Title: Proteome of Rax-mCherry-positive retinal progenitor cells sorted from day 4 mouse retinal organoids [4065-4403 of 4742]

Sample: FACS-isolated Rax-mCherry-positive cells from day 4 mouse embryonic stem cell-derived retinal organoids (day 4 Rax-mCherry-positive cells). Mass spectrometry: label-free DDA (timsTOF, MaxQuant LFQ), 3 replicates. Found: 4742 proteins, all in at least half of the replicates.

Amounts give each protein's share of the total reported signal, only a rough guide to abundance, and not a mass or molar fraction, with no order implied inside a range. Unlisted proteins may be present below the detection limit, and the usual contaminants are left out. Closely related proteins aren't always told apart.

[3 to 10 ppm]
- Aak1, AP2-associated protein kinase 1 [Q3UHJ0]
- Abhd11, sn-1-specific diacylglycerol lipase ABHD11 [Q8K4F5]
- Abr, Active breakpoint cluster region-related protein [Q5SSL4]
- Abraxas1, BRCA1-A complex subunit Abraxas 1 [Q8BPZ8]
- Acox1, Peroxisomal acyl-coenzyme A oxidase 1 [Q9R0H0]
- Ada, Adenosine deaminase [P03958]
- Agap3, Arf-GAP with GTPase, ANK repeat and PH domain-containing protein 3 [Q8VHH5]
- Ak6, Adenylate kinase isoenzyme 6 [Q8VCP8]
- Akap1, A-kinase anchor protein 1, mitochondrial [O08715]
- Akap8l, A-kinase anchor protein 8-like [Q9R0L7]
- Alg11, GDP-Man:Man(3)GlcNAc(2)-PP-Dol alpha-1,2-mannosyltransferase [Q3TZM9]
- Ammecr1, Nuclear protein AMMECR1 [Q9JHT5]
- Ankmy2, Ankyrin repeat and MYND domain-containing protein 2 [Q3TPE9]
- Ankrd50, Ankyrin repeat domain 50 [F7BE84]
- Anxa11, Annexin A11 [P97384]
- Anxa2, Annexin A2 [P07356]
- Apobec3, DNA dC->dU-editing enzyme APOBEC-3 [Q99J72]
- Apoe, Apolipoprotein E [P08226]
- App, Amyloid-beta precursor protein [P12023]
- Appbp2, Amyloid protein-binding protein 2 [Q9DAX9]
- Arhgap12, Rho GTPase-activating protein 12 [Q8C0D4]
- Arhgef25, Rho guanine nucleotide exchange factor 25 [Q9CWR0]
- Arrb1, Beta-arrestin-1 [Q8BWG8]
- Arsa, Arylsulfatase A [P50428]
- Ascc2, Activating signal cointegrator 1 complex subunit 2 [Q91WR3]
- Atp5if1, ATPase inhibitor, mitochondrial [O35143]
- Atr, Serine/threonine-protein kinase ATR [Q9JKK8]
- B3glct, Beta-1,3-glucosyltransferase [Q8BHT6]
- Bard1, BRCA1-associated RING domain protein 1 [O70445]
- Bbx, HMG box transcription factor BBX [Q8VBW5]
- Bcl2l1, Bcl-2-like protein 1 [Q64373]
- Bcl2l11, Bcl-2-like protein 11 [O54918]
- Bet1, BET1 homolog [O35623]
- Bpgm, Bisphosphoglycerate mutase [P15327]
- Brd2, Bromodomain-containing protein 2 [Q7JJ13]
- Brk1, Protein BRICK1 [Q91VR8]
- Ca13, Carbonic anhydrase 13 [Q9D6N1]
- Cacul1, CDK2-associated and cullin domain-containing protein 1 [Q8R0X2]
- Camkv, CaM kinase-like vesicle-associated protein [Q3UHL1]
- Camsap1, Calmodulin-regulated spectrin-associated protein 1 [A2AHC3]
- Cars2, Probable cysteine--tRNA ligase, mitochondrial [Q8BYM8]
- Cbx8, Chromobox protein homolog 8 [Q9QXV1]
- Ccdc117, Coiled-coil domain-containing protein 117 [Q6PB51]
- Ccdc86, Coiled-coil domain-containing protein 86 [Q9JJ89]
- Ccnb2, G2/mitotic-specific cyclin-B2 [P30276]
- Ccnd2, G1/S-specific cyclin-D2 [P30280]
- Cdc42bpb, Serine/threonine-protein kinase MRCK beta [Q7TT50]
- Cdc7, Cell division cycle 7-related protein kinase [Q9Z0H0]
- Cdk8/Cdk19, Cyclin-dependent kinase 8 [Q8R3L8]
- Cdkal1, Threonylcarbamoyladenosine tRNA methylthiotransferase [Q91WE6]
- Cebpg, CCAAT/enhancer-binding protein gamma [P53568]
- Cenpc, Centromere protein C [P49452]
- Cenpx, Centromere protein X [Q8C4X1]
- Cep170/Cep170b, Centrosomal protein of 170 kDa [Q6A065]
- Cert1, Ceramide transfer protein [Q9EQG9]
- Chd6, Chromodomain-helicase-DNA-binding protein 6 [A3KFM7]
- Cibar1, CBY1-interacting BAR domain-containing protein 1 [Q8BP22]
- Ciz1, CDKN1A interacting zinc finger protein 1 [A2AN61]
- Clcn3, H(+)/Cl(-) exchange transporter 3 [P51791]
- Cnn2, Calponin-2 [Q08093]
- Commd5, COMM domain-containing protein 5 [Q8R395]
- Commd9, COMM domain-containing protein 9 [Q8K2Q0]
- Comtd1, Catechol O-methyltransferase domain-containing protein 1 [Q8BIG7]
- Coq3, Ubiquinone biosynthesis O-methyltransferase, mitochondrial [Q8BMS4]
- Cox11, Cytochrome c oxidase assembly protein COX11, mitochondrial [Q6P8I6]
- Cpd, Carboxypeptidase D [O89001]
- Crbn, Protein cereblon [Q8C7D2]
- Crcp, DNA-directed RNA polymerase III subunit RPC9 [O35427]
- Ctif, CBP80/20-dependent translation initiation factor [Q6PEE2]
- Ctps2, CTP synthase 2 [P70303]
- Cyth2/Cyth1, Cytohesin-2 [P63034]
- Dag1, Dystroglycan 1 [Q62165]
- Dctn1, Dynactin subunit 1 [O08788]
- Dnajc5, DnaJ homolog subfamily C member 5 [P60904]
- Dock1, Dedicator of cytokinesis protein 1 [Q8BUR4]
- Dolpp1, Dolichyldiphosphatase 1 [Q9JMF7]
- Dph7, Diphthine methyltransferase [Q9CYU6]
- Drap1, Dr1-associated corepressor [Q9D6N5]
- Dst, Dystonin [Q91ZU6]
- Dtwd1, tRNA-uridine aminocarboxypropyltransferase 1 [Q9D8U7]
- Dtx3, Probable E3 ubiquitin-protein ligase DTX3 [Q80V91]
- Dync2li1, Cytoplasmic dynein 2 light intermediate chain 1 [Q8K0T2]
- E2f5, Transcription factor E2F5 [Q61502]
- Echdc1, Ethylmalonyl-CoA decarboxylase [Q9D9V3]
- Ect2, Protein ECT2 [Q07139]
- Efcab3, EF-hand calcium binding domain 3 [A0A1D5RLM8]
- Egln1, Egl nine homolog 1 [Q91YE3]
- Eloa, Elongin-A [Q8CB77]
- Eola1, Protein EOLA1 [Q9D1F3]
- Epn2, Epsin-2 [Q8CHU3]
- Ercc2, General transcription and DNA repair factor IIH helicase subunit XPD [O08811]
- Ergic3, Endoplasmic reticulum-Golgi intermediate compartment protein 3 [Q9CQE7]
- Etv6, Transcription factor ETV6 [P97360]
- Exoc7, Exocyst complex component 7 [O35250]
- Fadd, FAS-associated death domain protein [Q61160]
- Fam118b, Protein FAM118B [Q8C569]
- Fam193a, Protein FAM193A [Q8CGI1]
- Fam76b, Protein FAM76B [Q80XP8]
- Fastkd5, FAST kinase domain-containing protein 5, mitochondrial [Q7TMV3]
- Fat1, FAT atypical cadherin 1 [F2Z4A3]
- Fdx2, Ferredoxin-2, mitochondrial [Q9CPW2]
- Fgd1, FYVE, RhoGEF and PH domain-containing protein 1 [P52734]
- Fibp, Acidic fibroblast growth factor intracellular-binding protein [Q9JI19]
- Flcn, Folliculin [Q8QZS3]
- Foxred1, FAD-dependent oxidoreductase domain-containing protein 1 [Q3TQB2]
- Frmd8, FERM domain-containing protein 8 [Q3UFK8]
- Gadd45gip1, Large ribosomal subunit protein mL64 [Q9CR59]
- Galm, Galactose mutarotase [Q8K157]
- Galt, Galactose-1-phosphate uridylyltransferase [Q03249]
- Gatm, Glycine amidinotransferase, mitochondrial [Q9D964]
- Gen1, Flap endonuclease GEN homolog 1 [Q8BMI4]
- Gigyf2, GRB10-interacting GYF protein 2 [Q6Y7W8]
- Gna13, Guanine nucleotide-binding protein subunit alpha-13 [P27601]
- Gopc, Golgi-associated PDZ and coiled-coil motif-containing protein [Q8BH60]
- Gpam, Glycerol-3-phosphate acyltransferase 1, mitochondrial [Q61586]
- Gpatch4, G patch domain-containing protein 4 [Q3TFK5]
- Gpn2, GPN-loop GTPase 2 [Q8VEJ1]
- Gtf2h2, General transcription factor IIH subunit 2 [Q9JIB4]
- Gtf2h4, General transcription factor IIH subunit 4 [O70422]
- Gtpbp10, GTP-binding protein 10 [Q8K013]
- Hars2, Histidine--tRNA ligase, mitochondrial [Q99KK9]
- Haus2, HAUS augmin-like complex subunit 2 [Q9CQS9]
- Haus8, HAUS augmin-like complex subunit 8 [Q99L00]
- Hdhd5, Haloacid dehalogenase-like hydrolase domain-containing 5 [Q91WM2]
- Heatr6, HEAT repeat-containing protein 6 [Q6P1G0]
- Hif1an, Hypoxia-inducible factor 1-alpha inhibitor [Q8BLR9]
- Homez, Homeobox and leucine zipper protein Homez [Q80W88]
- Ift46, Intraflagellar transport protein 46 homolog [Q9DB07]
- Inpp5b, Type II inositol 1,4,5-trisphosphate 5-phosphatase [Q8K337]
- Iqgap3, IQ motif containing GTPase activating protein 3 [F8VQ29]
- Itfg2, KICSTOR complex protein ITFG2 [Q91WI7]
- Itga5, Integrin alpha-5 [P11688]
- Itgav, Integrin alpha-V [P43406]
- Itm2c, Integral membrane protein 2C [Q91VK4]
- Jade1, Protein Jade-1 [Q6ZPI0]
- Jmjd7, Bifunctional peptidase and (3S)-lysyl hydroxylase Jmjd7 [P0C872]
- Kansl3, KAT8 regulatory NSL complex subunit 3 [A2RSY1]
- Kctd1, BTB/POZ domain-containing protein KCTD1 [Q5M956]
- Kdsr, 3-ketodihydrosphingosine reductase [Q6GV12]
- Kif1b, Kinesin-like protein KIF1B [Q60575]
- Kirrel1, Kin of IRRE-like protein 1 [Q80W68]
- Klc3, Kinesin light chain 3 [Q91W40]
- Klf13, Krueppel-like factor 13 [Q9JJZ6]
- Klhl7, Kelch-like protein 7 [Q8BUL5]
- Lmo4, LIM domain transcription factor LMO4 [P61969]
- Lrch2, Leucine-rich repeat and calponin homology domain-containing protein 2 [Q3UMG5]
- Lrr1, Leucine-rich repeat protein 1 [D3YY91]
- Lrrfip2, Leucine-rich repeat flightless-interacting protein 2 [Q91WK0]
- Lsm10, U7 snRNA-associated Sm-like protein LSm10 [Q8QZX5]
- Luzp1, Leucine zipper protein 1 [Q8R4U7]
- Maf1, Repressor of RNA polymerase III transcription MAF1 homolog [Q9D0U6]
- Magt1, Dolichyl-diphosphooligosaccharide--protein glycosyltransferase subunit MAGT1 [Q9CQY5]
- Maip1, m-AAA protease-interacting protein 1, mitochondrial [Q8BHE8]
- Mak16, Protein MAK16 homolog [Q8BGS0]
- Man2b2, Epididymis-specific alpha-mannosidase [O54782]
- Man2c1, Alpha-mannosidase 2C1 [Q91W89]
- Map2, Microtubule-associated protein 2 [P20357]
- Map3k7, Mitogen-activated protein kinase kinase kinase 7 [Q62073]
- Mapk11, Mitogen-activated protein kinase 11 [Q9WUI1]
- Mapkapk5, MAP kinase-activated protein kinase 5 [O54992]
- Marf1, Meiosis regulator and mRNA stability factor 1 [Q8BJ34]
- Max, Protein max [P28574]
- Med11, Mediator of RNA polymerase II transcription subunit 11 [Q9D8C6]
- Med30, Mediator of RNA polymerase II transcription subunit 30 [Q9CQI9]
- Med31, Mediator of RNA polymerase II transcription subunit 31 [Q9CXU1]
- Mib1, E3 ubiquitin-protein ligase MIB1 [Q80SY4]
- Mid1, E3 ubiquitin-protein ligase Midline-1 [O70583]
- Mideas, Mitotic deacetylase associated SANT domain protein [E9Q2I4]
- Mindy3, Ubiquitin carboxyl-terminal hydrolase MINDY-3 [Q9CV28]
- Mis18a, Protein Mis18-alpha [Q9CZJ6]
- Mpp7, MAGUK p55 subfamily member 7 [Q8BVD5]
- Mprip, Myosin phosphatase Rho-interacting protein [P97434]
- Mrpl48, Large ribosomal subunit protein mL48 [Q8JZS9]
- Mrpl49, Large ribosomal subunit protein mL49 [Q9CQ40]
- Mrpl57, Large ribosomal subunit protein mL63 [Q9CQF8]
- Mrps10, Small ribosomal subunit protein uS10m [Q80ZK0]
- Mrtfb, Myocardin-related transcription factor B [P59759]
- Msantd4, Myb/SANT-like DNA-binding domain-containing protein 4 [Q91YU3]
- Mtarc2, Mitochondrial amidoxime reducing component 2 [Q922Q1]
- Mtbp, Mdm2-binding protein [Q8BJS8]
- Mtfr1l, Mitochondrial fission regulator 1-like [Q9CWE0]
- Mtg1, Mitochondrial ribosome-associated GTPase 1 [Q8R2R6]
- Mthfr, Methylenetetrahydrofolate reductase (NADPH) [Q9WU20]
- Myt1l, Myelin transcription factor 1-like protein [P97500]
- Nat2, Arylamine N-acetyltransferase 2 [P50295]
- Nck2, Cytoplasmic protein NCK2 [O55033]
- Ncoa2, Nuclear receptor coactivator 2 [Q61026]
- Ncor2, Nuclear receptor corepressor 2 [Q9WU42]
- Necap1, Adaptin ear-binding coat-associated protein 1 [Q9CR95]
- Nectin2, Nectin-2 [P32507]
- Nepro, Nucleolus and neural progenitor protein [Q8R2U2]
- Nfatc2ip, NFATC2-interacting protein [O09130]
- Nhsl1, NHS-like protein 1 [Q8CAF4]
- Nol12, Nucleolar protein 12 [Q8BG17]
- Nova1/Nova2, RNA-binding protein Nova-1 [Q9JKN6]
- Nr2c1, Nuclear receptor subfamily 2 group C member 1 [Q505F1]
- Nr2e1, Nuclear receptor subfamily 2 group E member 1 [Q64104]
- Nsmaf, Protein FAN [O35242]
- Nsmce3, Non-structural maintenance of chromosomes element 3 homolog [Q9CPR8]
- Nt5dc1, 5'-nucleotidase domain-containing protein 1 [Q8C5P5]
- Numb, Protein numb homolog [Q9QZS3]
- Nxn, Nucleoredoxin [P97346]
- Ogfod3, 2-oxoglutarate and iron-dependent oxygenase domain-containing protein 3 [Q9D136]
- Opa3, Optic atrophy 3 protein homolog [Q505D7]
- Osbp, Oxysterol-binding protein 1 [Q3B7Z2]
- Otud7b, OTU domain-containing protein 7B [B2RUR8]
- Pacs1, Phosphofurin acidic cluster sorting protein 1 [Q8K212]
- Pakap, PALM2-AKAP2 fusion protein [O54931]
- Papolg, Poly(A) polymerase gamma [Q6PCL9]
- Parva, Alpha-parvin [Q9EPC1]
- Pcyt2, Ethanolamine-phosphate cytidylyltransferase [Q922E4]
- Pdrg1, p53 and DNA damage-regulated protein 1 [P59048]
- Peg10, Retrotransposon-derived protein PEG10 [Q7TN75]
- Phactr4, Phosphatase and actin regulator 4 [Q501J7]
- Phaf1, Phagosome assembly factor 1 [Q922R1]
- Phf23, PHD finger protein 23 [Q8BSN5]
- Pimreg, Protein PIMREG [Q8BFY7]
- Pithd1, PITH domain-containing protein 1 [Q8BWR2]
- Plec, Plectin [Q9QXS1]
- Plekhf2, Pleckstrin homology domain-containing family F member 2 [Q91WB4]
- Pms2, Mismatch repair endonuclease PMS2 [P54279]
- Polr3f, DNA-directed RNA polymerase III subunit RPC6 [Q921X6]
- Pot1b, Protection of telomeres protein 1 [H7BX60]
- Ppp1r1a, Protein phosphatase 1 regulatory subunit 1A [Q9ERT9]
- Ppp4r3b, Serine/threonine-protein phosphatase 4 regulatory subunit 3B [Q922R5]
- Prkag2, 5'-AMP-activated protein kinase subunit gamma-2 [Q91WG5]
- Prkrip1, PRKR-interacting protein 1 [Q9CWV6]
- Ptpn6, Tyrosine-protein phosphatase non-receptor type 6 [P29351]
- Pus7l, Pseudouridylate synthase PUS7L [Q8CE46]
- Pwwp2a, PWWP domain-containing protein 2A [Q69Z61]
- Q80X32, UPF0461 protein C5orf24 homolog
- Q8C5K5, Uncharacterized protein CXorf38 homolog
- Q9CRW3, UPF0538 protein C2orf76 homolog
- Rab2b, Ras-related protein Rab-2B [P59279]
- Rabgap1, Rab GTPase-activating protein 1 [A2AWA9]
- Rabggtb, Geranylgeranyl transferase type-2 subunit beta [P53612]
- Rc3h1, Roquin-1 [Q4VGL6]
- Recql5, ATP-dependent DNA helicase Q5 [Q8VID5]
- Riok3, Serine/threonine-protein kinase RIO3 [Q9DBU3]
- Rlbp1, Retinaldehyde-binding protein 1 [Q9Z275]
- Rnaset2b/Rnaset2a, Ribonuclease T2-B [C0HKG6]
- Rnf10, E3 ubiquitin-protein ligase RNF10 [Q3UIW5]
- Rnf115, E3 ubiquitin-protein ligase RNF115 [Q9D0C1]
- Rnf138, E3 ubiquitin-protein ligase RNF138 [Q9CQE0]
- Rpain, RPA-interacting protein [Q9CWY9]
- Rpusd3, Mitochondrial mRNA pseudouridine synthase Rpusd3 [Q14AI6]
- Rpusd4, Pseudouridylate synthase RPUSD4, mitochondrial [Q9CWX4]
- Rrp1, Ribosomal RNA processing protein 1 homolog A [P56183]
- S100a11, Protein S100-A11 [P50543]
- Sbf1, Myotubularin-related protein 5 [Q6ZPE2]
- Sdhc, Succinate dehydrogenase cytochrome b560 subunit, mitochondrial [Q9CZB0]
- Sec61a2, Protein transport protein Sec61 subunit alpha isoform 2 [Q9JLR1]
- Septin3, Neuronal-specific septin-3 [Q9Z1S5]
- Sesn3, Sestrin-3 [Q9CYP7]
- Sh3bp5l, SH3 domain-binding protein 5-like [Q99LH9]
- Sh3glb2, Endophilin-B2 [Q8R3V5]
- Sirt2, NAD-dependent protein deacetylase sirtuin-2 [Q8VDQ8]
- Ska2, SKA complex subunit 2 [Q9CR46]
- Slc1a4, Neutral amino acid transporter A [O35874]
- Slc20a2, Sodium-dependent phosphate transporter 2 [Q80UP8]
- Slc27a3, Long-chain fatty acid transport protein 3 [O88561]
- Smg1, Serine/threonine-protein kinase SMG1 [Q8BKX6]
- Sntb2, Beta-2-syntrophin [Q61235]
- Sort1, Sortilin [Q6PHU5]
- Spdl1, Protein Spindly [Q923A2]
- Spg21, Maspardin [Q9CQC8]
- Spice1, Spindle and centriole-associated protein 1 [Q8C804]
- Spindoc, Spindlin interactor and repressor of chromatin-binding protein [Q05AH6]
- Spop, Speckle-type POZ protein [Q6ZWS8]
- Sqle, Squalene monooxygenase [P52019]
- Sri, Sorcin [Q6P069]
- Steep1, STING ER exit protein [Q8VDP2]
- Stx18, Syntaxin-18 [Q8VDS8]
- Stx5, Syntaxin-5 [Q8K1E0]
- Stxbp4, Syntaxin-binding protein 4 [Q9WV89]
- Sulf2, Extracellular sulfatase Sulf-2 [Q8CFG0]
- Supt20h, Transcription factor SPT20 homolog [Q7TT00]
- Surf4, Surfeit locus protein 4 [Q64310]
- Taf1c, TATA box-binding protein-associated factor RNA polymerase I subunit C [Q6PDZ2]
- Taf4, TATA-box binding protein associated factor 4 [A0A2I3BPN6]
- Taf7, Transcription initiation factor TFIID subunit 7 [Q9R1C0]
- Taf8, Transcription initiation factor TFIID subunit 8 [Q9EQH4]
- Tbc1d22a, TBC1 domain family member 22A [Q8R5A6]
- Tdrkh, Tudor and KH domain-containing protein [Q80VL1]
- Tefm, Transcription elongation factor, mitochondrial [Q5SSK3]
- Tenm4, Teneurin-4 [Q3UHK6]
- Thnsl1, Threonine synthase-like 1 [Q8BH55]
- Timm8b, Mitochondrial import inner membrane translocase subunit Tim8 B [P62077]
- Tmed3, Transmembrane emp24 domain-containing protein 3 [Q78IS1]
- Tnrc6b, Trinucleotide repeat-containing gene 6B protein [Q8BKI2]
- Tns3, Tensin-3 [Q5SSZ5]
- Tor1a, Torsin-1A [Q9ER39]
- Tp53bp2, Apoptosis-stimulating of p53 protein 2 [Q8CG79]
- Tpbg, Trophoblast glycoprotein [Q9Z0L0]
- Trappc12, Trafficking protein particle complex subunit 12 [Q8K2L8]
- Trappc13, Trafficking protein particle complex subunit 13 [Q3TIR1]
- Trim32, E3 ubiquitin-protein ligase TRIM32 [Q8CH72]
- Trim56, E3 ubiquitin-protein ligase TRIM56 [Q80VI1]
- Trio/Kalrn, Triple functional domain protein [Q0KL02]
- Tst, Thiosulfate sulfurtransferase [P52196]
- Ttc13, Tetratricopeptide repeat domain 13 [A0A338P6N2]
- Ttc21b, Tetratricopeptide repeat protein 21B [Q0HA38]
- Ttf1, Transcription termination factor 1 [Q62187]
- Tti1, TELO2-interacting protein 1 homolog [Q91V83]
- Tyw1, S-adenosyl-L-methionine-dependent tRNA 4-demethylwyosine synthase TYW1 [Q8BJM7]
- Tyw3, tRNA wybutosine-synthesizing protein 3 homolog [Q8BSA9]
- Tyw5, tRNA wybutosine-synthesizing protein 5 [A2RSX7]
- Ube2d1, Ubiquitin-conjugating enzyme E2 D1 [P61080]
- Ubr3, E3 ubiquitin-protein ligase UBR3 [Q5U430]
- Ubxn2b, UBX domain-containing protein 2B [Q0KL01]
- Ubxn6, UBX domain-containing protein 6 [Q99PL6]
- Ufsp1, Ufm1-specific protease 1 [Q9CZP0]
- Upf3b, UPF3 regulator of nonsense transcripts homolog B (yeast) [Q3ULL6]
- Usp1, Ubiquitin carboxyl-terminal hydrolase 1 [Q8BJQ2]
- Usp16, Ubiquitin carboxyl-terminal hydrolase 16 [Q99LG0]
- Utrn, Utrophin [E9Q6R7]
- Vangl2, Vang-like protein 2 [Q91ZD4]
- Vkorc1l1, Vitamin K epoxide reductase complex subunit 1-like protein 1 [Q6TEK5]
- Vps11, Vacuolar protein sorting-associated protein 11 homolog [Q91W86]
- Vps45, Vacuolar protein sorting-associated protein 45 [P97390]
- Vwa5a, von Willebrand factor A domain-containing protein 5A [Q99KC8]
- Washc4, WASH complex subunit 4 [Q3UMB9]
- Wdr83, WD repeat domain-containing protein 83 [Q9DAJ4]
- Zc2hc1a, Zinc finger C2HC domain-containing protein 1A [Q8BJH1]
- Zcchc4, rRNA N(6)-adenosine-methyltransferase ZCCHC4 [Q8BKW4]
- Zcrb1, Zinc finger CCHC-type and RNA-binding motif-containing protein 1 [Q9CZ96]
- Zfand3, AN1-type zinc finger protein 3 [Q497H0]
- Zfand5, AN1-type zinc finger protein 5 [O88878]
- Zfp825, Zinc finger protein 825 [K7N5X2]
- Zfyve1, Zinc finger FYVE domain-containing protein 1 [Q810J8]
- Znf277, Zinc finger protein 277 [E9Q6D6]
- Znf319, Zinc finger protein 319 [Q9ERR8]
- Znf346, Zinc finger protein 346 [Q9R0B7]
- Znf385a, Zinc finger protein 385A [Q8VD12]
- Znf48, Zinc finger protein 48 [Q3US17]
- Znf496, Zinc finger protein 496 [Q5SXI5]
- Znf568, Zinc finger protein 568 [E9PYI1]
- Znf771, Zinc finger protein 771 [Q8BJ90]
- Zswim8, Zinc finger SWIM domain-containing protein 8 [Q3UHH1]